# SP140L (Nuclear body protein SP140-like protein), Homo sapiens [Q9H930]

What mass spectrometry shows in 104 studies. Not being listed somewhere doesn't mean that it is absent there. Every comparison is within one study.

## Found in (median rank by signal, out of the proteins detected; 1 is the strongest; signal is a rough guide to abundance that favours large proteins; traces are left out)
• AML blasts: #540 of 5000 (1 study)
• CD4+ T cells: #770 of 7700 (2 studies, 450 to 1100)
• peripheral blood leukemia cells: #680 of 5600 (2 studies, 370 to 1000)
• peripheral blood AML blasts: #850 of 5500 (1 study)
• myotubes: #810 of 4800 (1 study)
• CD34+ bone marrow cells: #860 of 4100 (1 study)
• CD4+ CAR-T cells: #1000 of 5100 (1 study)
• placental villi: #880 of 3200 (1 study)
• hCMEC/D3 cells: #1400 of 5500 (2 studies, 1100 to 1700)
• lymphoma cell lines: #1800 of 9100 (1 study)
• placental villi (Homo sapiens with Zika virus): #1200 of 3200 (1 study)
• epithelial cells: #1100 of 2900 (1 study)
• CD34+ hematopoietic stem/progenitor cells: #1700 of 7000 (1 study)
• HT-29 cells: #2000 of 9400 (2 studies, 1900 to 2200)
• SEM cells: #2000 of 8100 (1 study)
• SCC13 cells: #1500 of 4400 (1 study)
• low-grade serous ovarian carcinoma cell lines: #1700 of 5500 (1 study)
• iPSC-derived macrophages: #2300 of 9100 (1 study)
• urinary bladder: #1600 of 4600 (1 study)
• C1R cells: #1200 of 2200 (1 study)
• brain microvascular endothelial cells: #2000 of 6300 (2 studies, 1900 to 2000)
• 786-O cells: #1000 of 1600 (1 study)
• head and neck squamous cell carcinoma tumor: #2400 of 9200 (1 study)
• breast: #2200 of 7300 (1 study)
• EBC-1 cells: #2000 of 5000 (2 studies, 1000 to 2900)
• skull: #2000 of 5100 (1 study)
• endometrium: #1800 of 4000 (1 study)
• HEL cells: #2100 of 5500 (1 study)
• Jurkat cells: #2600 of 7700 (3 studies, 1700 to 3700)
• Caki-1 cells: #1500 of 2200 (1 study)
• HSC-6 cells: #1900 of 3200 (1 study)
• gastric cancer cell lines: #3000 of 7500 (1 study)
• T cells: #2600 of 5400 (1 study)
• vertebra: #2700 of 5700 (1 study)
• Burkitt lymphoma tumor: #2500 of 4900 (1 study)
• A375 cells: #3300 of 8100 (3 studies, 1600 to 5800)
• OCI-Ly1 cells: #3400 of 7900 (1 study)
• bone marrow plasma cells: #3000 of 5900 (1 study)
• THP-1 cells: #2700 of 4400 (3 studies, 2500 to 3300)
• PANC-1 cells: #3800 of 8600 (1 study)
• proximal tubular epithelial cells: #3400 of 6400 (1 study)
• U2OS cells: #4100 of 9000 (2 studies, 2900 to 5200)
• bone marrow mesenchymal stem cells: #2800 of 4000 (1 study)
• liver spheroids: #3400 of 5900 (1 study)
• HepG2 cells: #4300 of 9000 (2 studies, 3400 to 5100)
• N/TERT-1 keratinocytes: #3800 of 6900 (1 study)
• RC-K8 cells: #4200 of 7800 (1 study)
• pelvis: #3500 of 5400 (1 study)
• mesenchymal stem cells: #4000 of 6900 (2 studies)
• hTERT RPE-1 cells: #4100 of 7100 (1 study)
• KBM-7 cells: #4200 of 7500 (1 study)
• exocrine pancreas parenchyma: #3800 of 5900 (1 study)
• SK-MEL-28 cells: #4200 of 7000 (2 studies, 1400 to 7000)
• valve interstitial cells: #4400 of 7600 (1 study)
• BT-20 cells: #4600 of 8100 (1 study)
• Ewing sarcoma cells: #4400 of 7300 (1 study)
• MRC-5 cells (Homo sapiens with Simian adenovirus Y25 with Severe acute respiratory syndrome coronavirus 2): #4000 of 5900 (1 study)
• peripheral blood mononuclear cells: #4000 of 5900 (1 study)
• 1BR3-hTERT cells: #4500 of 7400 (1 study)
• JJN-3 cells: #4900 of 8400 (1 study)
• iPSC-derived cardiomyocytes: #4100 of 6000 (1 study)
• CD8+ CAR-T cells: #4400 of 6400 (1 study)
• PSN1 cells: #5200 of 8900 (1 study)
• THP-1 macrophages: #4700 of 7100 (1 study)
• HT-1080 cells: #5300 of 8900 (1 study)
• NCI-H929 cells: #5200 of 8500 (1 study)
• T-ALL cells: #5000 of 7500 (1 study)
• THP-1 macrophages (Homo sapiens with Vaccinia virus): #4900 of 7200 (1 study)
• NALM-6 cells: #5300 of 8100 (1 study)
• BLM cells: #5100 of 7700 (1 study)
• LS1034 cells: #5200 of 7900 (1 study)
• Calu-3 cells: #5100 of 7400 (1 study)
• renal proximal tubular epithelial cells: #5200 of 7500 (1 study)
• Calu-3 cells (Homo sapiens with Severe acute respiratory syndrome coronavirus 2): #5100 of 7400 (1 study)
• SNU-C5 cells (Homo sapiens with Escherichia coli): #5800 of 9100 (1 study)
• iPSC-derived astrocytes (Homo sapiens with JC polyomavirus): #5300 of 7600 (1 study)
• SNU-C5 cells: #5500 of 8000 (1 study)
• HCT116 cells: #5800 of 9000 (1 study)
• ARPE-19 cells: #5600 of 8300 (1 study)
• 1321N1 cells: #7200 of 11000 (1 study)

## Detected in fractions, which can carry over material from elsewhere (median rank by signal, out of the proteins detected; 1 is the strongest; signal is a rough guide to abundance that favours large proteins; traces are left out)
• engineered vascular tissue, ECM-enriched extract (guanidine): #1300 of 7800 (1 study)
• engineered vascular tissue, soluble extract: #1500 of 8100 (1 study)

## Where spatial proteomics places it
• nucleus: NCI-H1568 cells, NCI-H1975 cells, NCI-H2009 cells

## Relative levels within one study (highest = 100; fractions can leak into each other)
• pleura cancer cell lines 100, upper aerodigestive tract cancer cell lines 89, autonomic ganglia cancer cell lines 87, urinary tract cancer cells 80, down to bone cancer cell lines 26
• HCC70 cells 100, HCC1569 cells 78, HCC1937 cells 76, HCC1187 cells 74, down to SK-BR-3 cells 32
• HCC38 cells 100, BT-20 cells 95, MDA-MB-157 cells 73, CAL-51 cells 66, down to T47D cells 49
• HCC1937 cells 100, MDA-MB-468 cells 80, MDA-MB-231 cells 72, SUM185PE cells 67, down to HCC2157 cells 35
• RPMI-7951 cells 100, SK-MEL-3 cells 83, G-361 cells 46, SH-4 cells 29, down to A375 cells 25
• TALL-104 cells 100, COG-LL-355h cells 67, COG-LL-394h cells 67, DND-41 cells 65, down to MOLT-14 cells 39

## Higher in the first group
• influenza A virus infection (18 h) vs mock, in human A549 cells: 2-fold (n=3)
• wild-type IFN-beta 10x vs mock, in human A549 lung epithelial cells carrying an ISG15-promoter Renilla reporter (AIR cells): quantified only in WT IFNb 10x (n=3)
• IFN-beta deltaS13 1x vs mock, in human A549 lung epithelial cells carrying an ISG15-promoter Renilla reporter (AIR cells): quantified only in dS13 IFNb 1x (n=3)
• IFN-beta deltaS13 10x vs mock, in human A549 lung epithelial cells carrying an ISG15-promoter Renilla reporter (AIR cells): quantified only in dS13 IFNb 10x (n=3)
• nsp15 H235A EndoU mutant vs wild-type SARS-CoV-2 (72 h), in human stem cell-derived lung alveolar type II epithelial cells: 2.2-fold (n=3)
• nsp15 K290A EndoU mutant vs wild-type SARS-CoV-2 (72 h), in human stem cell-derived lung alveolar type II epithelial cells: 2.7-fold (n=3)
• chronic granulomatous disease vs healthy, in purified blood neutrophil granulocytes from humans: 1.8-fold (n=5)
• interferon gamma vs untreated, in cultured human brain endothelial cells: 3.2-fold (n=3)
• 3D culture vs 2D culture, in human C3A hepatocellular carcinoma cells: 2.2-fold (n=3)
• ancestral SARS-CoV-2 (3 days) vs UV-inactivated ancestral virus, in human Calu-3 lung adenocarcinoma cells: 1.8-fold (n=3)
• ancestral SARS-CoV-2 (3 days) vs not infected, in human Calu-3 lung adenocarcinoma cells: 1.7-fold (n=3)
• alpha variant SARS-CoV-2 (3 days) vs not infected, in human Calu-3 lung adenocarcinoma cells: 1.7-fold (n=3)
• ancestral SARS-CoV-2 (7 days) vs UV-inactivated ancestral virus, in human Calu-3 lung adenocarcinoma cells: 1.6-fold (n=3); this study has 2 more such comparisons
• 100 U interferon-beta vs vehicle at time point 7, in primary human CD4 T cells: 1.8-fold (n=4)
• 1000 U interferon-beta vs vehicle at time point 7, in primary human CD4 T cells: 1.8-fold (n=4)
• polychromatophilic stage vs late basophilic stage, in FACS-sorted erythroid cells from in vitro differentiation of human CD34+ hematopoietic stem and progenitor cells: 3.5-fold (n=4)
• auxin-induced UPF1 depletion (12 h) vs DMSO, in human HCT116 cells with auxin-inducible degron-tagged UPF1: 1.9-fold (n=3)
• auxin-induced UPF1 depletion (15 h) vs DMSO, in human HCT116 cells with auxin-inducible degron-tagged UPF1: 2-fold (n=5)
• auxin-induced UPF1 depletion (18 h) vs DMSO, in human HCT116 cells with auxin-inducible degron-tagged UPF1: 2.5-fold (n=5)
• auxin-induced UPF1 depletion (24 h) vs DMSO, in human HCT116 cells with auxin-inducible degron-tagged UPF1: 2.5-fold (n=4)
• Torin2 (24 h) vs DMSO, in human HMC3 microglial cells: 2.3-fold (n=3)
• passage 0 vs day 17 of differentiation, in human induced pluripotent stem cells differentiated into keratinocytes in culture: 2.1-fold (n=5)
• interferon gamma vs untreated, in cultured human kidney endothelial cells: 3.1-fold (n=3)
• interferon gamma vs untreated, in cultured human lung endothelial cells: 3.9-fold (n=3)
• IFN-γ (24 h) vs no IFN-γ, both with negative control siRNA, in human NCI-H1944 lung adenocarcinoma cells: 1.7-fold (n=3)
• IFN-γ (48 h) vs no IFN-γ, both with negative control siRNA, in human NCI-H1944 lung adenocarcinoma cells: 1.5-fold (n=3)
• IFN-γ (24 h) vs no IFN-γ, both with PTP4A1 siRNA, in human NCI-H1944 lung adenocarcinoma cells: 1.5-fold (n=3)
• 500 nM brequinar (7 days) vs DMSO, in human PaTu-8902 pancreatic cancer cells: 1.9-fold (n=3)
• IFNγ priming vs no priming, both infected with EPEC-0 for 2 h, in human SNU-C5 colorectal cancer cells: 2-fold (n=2)
• IFNγ priming vs no priming, both infected with EPEC-1 for 2 h, in human SNU-C5 colorectal cancer cells: 2-fold (n=2)
• SW620 vs SW480 cells, in human SW620 colorectal adenocarcinoma cells vs human SW480 colorectal adenocarcinoma cells: 1.5-fold (n=3)
• interferon alpha (10 ng/mL, 16 h) vs untreated, in human THP-1 monocytic cells: 1.9-fold (n=3)
• heat-inactivated MVA (12 h) vs mock-infected (12 h), in PMA-differentiated human THP-1 macrophages: 2.1-fold (n=2)
• DON vs untreated, in human U1 promonocytic cells latently infected with HIV-1: 1.3-fold (n=3)
• DON plus prostratin vs untreated, in human U1 promonocytic cells latently infected with HIV-1: 1.4-fold (n=3)

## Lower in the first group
• EBV infection (7 days) vs uninfected, in primary B cells isolated from human peripheral blood and cultured: 1.6-fold (n=3)
• EBV infection (14 days) vs uninfected, in primary B cells isolated from human peripheral blood and cultured: 2-fold (n=3)
• EBV infection (28 days) vs uninfected, in primary B cells isolated from human peripheral blood and cultured: 2.1-fold (n=3)
• SARS-CoV-2 infection (24 h) vs mock, in human Calu-3 cells: 1.6-fold (n=3)
• palbociclib (7 days) vs DMSO, in serum-containing medium, in human MDA-MB-231 breast cancer cells: 1.3-fold (n=2)
• palbociclib (7 days) vs DMSO, serum-free medium for the last 24 h, in human MDA-MB-231 breast cancer cells: 1.6-fold (n=3)
• CDS2 knockout vs control sgRNA, in human SK-MEL-2 melanoma cells: 1.5-fold (n=4)
• temozolomide for 6 days vs untreated, in human U251 glioblastoma cells under continuous temozolomide treatment: 1.9-fold (n=5)

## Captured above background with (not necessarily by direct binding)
• H3K9me3-targeted ProtA-Turbo vs IgG-targeted control, in streptavidin pull-downs after antibody-targeted ProtA-Turbo biotinylation in human U937 cells: 5.4-fold (n=3)

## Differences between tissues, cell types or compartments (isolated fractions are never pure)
• nucleus vs cytosol, resting cells, in Homo sapiens CD4+ T cells: 9.7-fold higher (n=3)
• skull vs pelvis, in Homo sapiens: 1.6-fold higher (n=15)
• skull vs vertebra, in Homo sapiens: 1.6-fold higher (n=15)